**PE P-18:0_22:3**

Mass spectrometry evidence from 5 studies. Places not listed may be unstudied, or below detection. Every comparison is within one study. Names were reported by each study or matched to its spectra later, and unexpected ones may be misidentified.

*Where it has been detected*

- HEK293 cells (Homo sapiens) [1 study]
- dedifferentiated liposarcoma cells (Homo sapiens) [1 study]
- U2OS cells (Homo sapiens) [1 study]
- liver (Mus musculus) [1 study]
- brain (Mus musculus) [1 study]
- blood serum (Rattus norvegicus) [1 study]